U6 snRNA-associated Sm-like protein LSm5 (lsm-5), Caenorhabditis elegans

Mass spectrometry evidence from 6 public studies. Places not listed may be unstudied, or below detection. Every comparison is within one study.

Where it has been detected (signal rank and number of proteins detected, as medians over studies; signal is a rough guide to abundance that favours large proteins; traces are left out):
whole organism: no. 1800 of 4300 (2 studies, 1200 to 2500)
whole body: no. 3200 of 4700 (3 studies, 490 to 3200)

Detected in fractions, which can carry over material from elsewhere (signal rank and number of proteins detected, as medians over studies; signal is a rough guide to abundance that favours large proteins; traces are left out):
whole-animal lysate, soluble fraction: no. 750 of 4000 (1 study)

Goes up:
whole adult C. elegans worms; day 5 vs day 1 of adulthood, wild type: 1.8-fold (n=4)
whole adult C. elegans worms; daf-2(e1370) vs wild type, both at day 15 of adulthood: 2-fold (n=4)